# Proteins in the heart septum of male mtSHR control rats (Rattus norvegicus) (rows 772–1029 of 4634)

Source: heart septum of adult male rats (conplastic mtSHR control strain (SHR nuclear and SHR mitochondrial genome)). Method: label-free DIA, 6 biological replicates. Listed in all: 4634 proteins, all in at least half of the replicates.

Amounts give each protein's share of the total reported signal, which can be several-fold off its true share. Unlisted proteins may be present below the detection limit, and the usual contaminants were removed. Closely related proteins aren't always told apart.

| Gene | Accession | Abundance (ppm) |
| --- | --- | --- |
| Cndp2 | Q6Q0N1 | 95 |
| Ank1 | A0A8I5ZJ94 | 95 |
| LOC100364427 | A0A8I6GKR8 | 95 |
| Gcsh | Q5I0P2 | 95 |
| Rab7a | P09527 | 95 |
| Scrn3 | A0A0G2K189 | 95 |
| Spryd4 | Q4FZT8 | 94 |
| Syne2 | A0A8I5ZNW6 | 94 |
| Hagh | O35952 | 94 |
| Cmya5 | M0R557 | 94 |
| Lama5 | F1MAN8 | 93 |
| Ube2o | A0A8I6A0W6 | 93 |
| Rpl5 | P09895 | 93 |
| H2az1 | P0C0S7 | 93 |
| Fam83b | D3ZF70 | 93 |
| Nsfl1c | O35987 | 93 |
| Asmtl | A0A8I6AKB0 | 92 |
| Gstm7 | P08009 | 92 |
| Capns1 | Q64537 | 92 |
| Arl6ip5 | Q9ES40 | 91 |
| Tmem65 | A0A8I6AVM0 | 91 |
| Mecr | Q9Z311 | 91 |
| S100a6 | P05964 | 91 |
| Ndufaf4 | Q9NQR8 | 91 |
| Prelp | Q9EQP5 | 91 |
| Ptges3 | P83868 | 90 |
| Dctn2 | Q6AYH5 | 90 |
| Gstz1 | P57113 | 90 |
| Adsl | A0A8I5ZTN5 | 90 |
| Slc27a1 | P97849 | 89 |
| Sgcg | Q5XID6 | 89 |
| Qdpr | P11348 | 89 |
| Rps15a | P62246 | 89 |
| Mt-nd2 | P11662 | 88 |
| Gnas | Q63803 | 88 |
| ENSRNOG00000065855 | A0A0G2JW41 | 88 |
| Gbe1 | A0A0G2JTB2 | 88 |
| Tmod1 | P70567 | 88 |
| Fermt2 | A0A8I5ZZ14 | 87 |
| Ddx17 | E9PT29 | 87 |
| Psma2 | P17220 | 87 |
| Usp14 | A0A8I5ZY29 | 86 |
| Rps14 | P13471 | 86 |
| Serpina3k | P05545 | 86 |
| Acp1 | P41498 | 86 |
| Rnh1 | P29315 | 86 |
| L2hgdh | D3ZVS2 | 85 |
| Suox | Q07116 | 85 |
| Timm50 | A0A8I6ACU9 | 84 |
| Sh3glb1 | Q6AYE2 | 84 |
| Rpl17 | P24049 | 84 |
| Ccdc51 | Q5PPN7 | 84 |
| Hnrnpm | Q62826 | 84 |
| Rpl35a | P04646 | 84 |
| Ddost | Q641Y0 | 84 |
| Aoc3 | O08590 | 84 |
| Bpgm | Q6P6G4 | 83 |
| Pbxip1 | A2VD12 | 83 |
| Psmb7 | Q9JHW0 | 83 |
| Akr1a1 | P51635 | 82 |
| Stoml2 | Q4FZT0 | 82 |
| Hnrnpdl | Q3SWU3 | 82 |
| Akr7a2 | Q8CG45 | 82 |
| Ran | P62828 | 82 |
| Ddb1 | Q9ESW0 | 82 |
| Lmod2 | A1A5Q0 | 82 |
| Rplp2 | P02401 | 82 |
| Sptb | A0A8I6AWM3 | 81 |
| Psmb1 | P18421 | 81 |
| Gsta4 | P14942 | 81 |
| Kif5b | Q2PQA9 | 81 |
| Zbed5 | D3ZTR5 | 81 |
| Coq10a | A0A0G2JYY6 | 81 |
| Lims1 | A0A8I6A6W3 | 81 |
| Ssbp1 | P28042 | 80 |
| Eif4a2 | Q5RKI1 | 80 |
| Tsfm | Q9QYU2 | 80 |
| Dag1 | F1M8K0 | 80 |
| Sspn | D4ABT9 | 80 |
| Cox5a | P11240 | 80 |
| Pnpo | O88794 | 80 |
| Txn | P11232 | 79 |
| Timm9 | Q9WV97 | 79 |
| Xdh | P22985 | 79 |
| Dglucy | D4A9W3 | 79 |
| Acy1a | Q6AYS7 | 79 |
| Mdp1 | D4A4U3 | 79 |
| Hk2 | P27881 | 78 |
| Arpc5l | A1L108 | 78 |
| Orm1 | P02764 | 78 |
| Esd | B0BNE5 | 78 |
| Uqcc1 | Q32Q54 | 78 |
| Me1 | P13697 | 78 |
| Actg2 | P63269 | 78 |
| Txnrd1 | O89049 | 78 |
| Gnai2 | P04897 | 77 |
| Nudt2 | Q6PEC0 | 77 |
| Rad23b | Q4KMA2 | 77 |
| Srsf1 | D4A9L2 | 77 |
| Tkt | P50137 | 77 |
| Vapa | Q9Z270 | 77 |
| Nfs1 | Q99P39 | 77 |
| Ptpn11 | P41499 | 77 |
| Tomm70 | Q75Q39 | 77 |
| Eif2s1 | P68101 | 77 |
| AABR07016623.1 | D3ZEI0 | 77 |
| Acsf3 | D3ZUX7 | 77 |
| Eprs1 | A0A8I6GJ92 | 76 |
| Pgls | P85971 | 76 |
| Eef1b2 | A6IPG1 | 76 |
| Psma3 | P18422 | 76 |
| Gpc1 | P35053 | 76 |
| Hars1 | A0A8J8YFS5 | 76 |
| Ncl | P13383 | 76 |
| Snrpd3 | M0R907 | 76 |
| Psmd12 | Q5XIC6 | 76 |
| Pfn2 | Q9EPC6 | 75 |
| Oat | P04182 | 75 |
| Sord | P27867 | 75 |
| Cisd3 | A0A8I6A7A0 | 75 |
| Vapb | Q9Z269 | 75 |
| Tpp2 | Q64560 | 74 |
| D2hgdh | P84850 | 74 |
| Slc25a42 | P0C546 | 74 |
| Cand2 | Q9R0L4 | 74 |
| Cct6a | A0A8I6ADF8 | 74 |
| Xirp1 | A0A8I5YBK9 | 74 |
| Tpm3 | Q63610 | 74 |
| Timm8a | Q9WVA1 | 74 |
| Rpl12 | P23358 | 74 |
| Cluh | A0A0U1RRV5 | 73 |
| Hmgb1 | P63159 | 73 |
| Gnb3 | P52287 | 73 |
| Surf1 | Q9QXU2 | 73 |
| Ipo5 | D4A781 | 72 |
| Arpc2 | P85970 | 72 |
| Afm | P36953 | 72 |
| Erlin2 | B5DEH2 | 72 |
| Crym | Q9QYU4 | 72 |
| Vars1 | Q04462 | 72 |
| Igh-1a | P20761 | 72 |
| Gpx3 | P23764 | 72 |
| Gps1 | P97834 | 72 |
| Nars1 | F1LPV0 | 71 |
| Cpq | Q6IRK9 | 71 |
| Isoc2a | A0A8I6GL72 | 71 |
| Rab10 | P35281 | 71 |
| Cfh | G3V9R2 | 71 |
| Speg | Q63638 | 71 |
| Ddx39a | Q5U216 | 71 |
| Isca2 | D4A4L5 | 71 |
| Gstm1 | P04905 | 71 |
| Ezr | P31977 | 70 |
| Pafah1b1 | P63004 | 70 |
| Myl1 | P02600 | 70 |
| Rps6 | P62755 | 70 |
| Ces1d | P16303 | 70 |
| Pdcd6 | G3V7W1 | 70 |
| Psmc5 | P62198 | 70 |
| Cct7 | A0A8I6AR12 | 69 |
| Pabpc1 | Q9EPH8 | 69 |
| Rpl19 | P84100 | 69 |
| Hnrnpab | A6HE59 | 69 |
| Gars1 | Q5I0G4 | 69 |
| Srsf2 | Q6PDU1 | 69 |
| Cmpk1 | Q4KM73 | 69 |
| Agk | D3Z9L0 | 69 |
| Tpt1 | P63029 | 69 |
| Scp2 | P11915 | 68 |
| Rpl22 | P47198 | 68 |
| Iba57 | D4ADG2 | 68 |
| Abhd14b | Q6DGG1 | 68 |
| Rpl32 | P62912 | 68 |
| Npm1 | P13084 | 68 |
| Sgcd | F1LYS7 | 68 |
| Lpl | Q06000 | 68 |
| Rtn3 | Q6RJR6 | 68 |
| Wwc2 | D4AEJ5 | 68 |
| Lman2 | F7FPK8 | 67 |
| Tpp1 | Q9EQV6 | 67 |
| Hccs | D3ZL85 | 67 |
| Dlg1 | Q62696 | 67 |
| Bola3 | D3ZT98 | 67 |
| Dnaja4 | Q4QR73 | 67 |
| Tagln | P31232 | 67 |
| Tmed10 | Q63584 | 67 |
| Mtarc2 | O88994 | 67 |
| Arf3/Arf1/Arf2 | P61206 | 67 |
| Dars1 | P15178 | 67 |
| Pdia6 | Q63081 | 67 |
| Rpl18 | P12001 | 67 |
| Gmpr | Q9Z244 | 67 |
| Slc44a2 | B4F795 | 67 |
| Acyp1 | D4A6X4 | 67 |
| Cstb | P01041 | 67 |
| Get3 | G3V9T7 | 66 |
| H1-5 | D3ZBN0 | 66 |
| Alad | P06214 | 66 |
| Pdpr | A0A8I5ZQQ3 | 66 |
| Kyat1 | Q08415 | 66 |
| Fahd1 | Q6AYQ8 | 66 |
| Cand1 | P97536 | 66 |
| Sh3bgr | D4AAC3 | 66 |
| Rbp4 | P04916 | 66 |
| AABR07004876.1 | A0A8I6A5S6 | 66 |
| Tfam | Q91ZW1 | 66 |
| Rpl35 | P17078 | 66 |
| Hnrnpa1 | P04256 | 66 |
| Mthfd1 | P27653 | 66 |
| Ttc38 | D4ACL2 | 66 |
| Dsg2 | F1LYX9 | 66 |
| Kpna4 | F7FQB8 | 65 |
| Hnrnpd | Q9JJ54 | 65 |
| Vps25 | P0C0A1 | 65 |
| Fbln5 | Q9WVH8 | 65 |
| Tesc | D3ZTN1 | 65 |
| Vps26a | Q6AY86 | 65 |
| Anxa7 | Q6IRJ7 | 65 |
| Gbp2 | Q63663 | 65 |
| Prkcsh | B1WC34 | 65 |
| Gk | Q63060 | 65 |
| Glrx5 | D4ADD7 | 65 |
| Ppp2r2a | P36876 | 65 |
| Perm1 | D3ZH76 | 65 |
| Ppm1a | P20650 | 65 |
| Hnrnpl | F1LQ48 | 65 |
| Impa1 | P97697 | 65 |
| Psmc1 | P62193 | 65 |
| Nln | P42676 | 64 |
| Synpo | Q9Z327 | 64 |
| Pc | P52873 | 64 |
| Cfi | Q9WUW3 | 64 |
| Ddah1 | O08557 | 64 |
| St13 | P50503 | 64 |
| Napa | P54921 | 64 |
| Shmt2 | Q5U3Z7 | 63 |
| Spr | P18297 | 63 |
| Dtna | A0A8I5ZQM2 | 63 |
| Mapk1 | P63086 | 63 |
| Tgfbi | D4A8G5 | 63 |
| Slirp | D4A4W6 | 63 |
| Clu | P05371 | 63 |
| Atox1 | Q9WUC4 | 63 |
| F2 | P18292 | 63 |
| Rpn2 | P25235 | 63 |
| Fgf1 | P61149 | 63 |
| Nedd8 | Q71UE8 | 63 |
| Tspan8 | O55158 | 62 |
| Mcee | A0A8I5YC26 | 62 |
| Arhgef7 | O55043 | 62 |
| Hsd17b8 | Q6MGB5 | 62 |
| Cdh13 | Q8R490 | 62 |
| Gdi1 | P50398 | 62 |
| Akr1c9 | P23457 | 62 |
| Nras | Q04970 | 62 |
| AABR07026797.1 | A0A8I6A2P1 | 62 |
| Ptpmt1 | P0C089 | 62 |
| Kars1 | Q5XIM7 | 62 |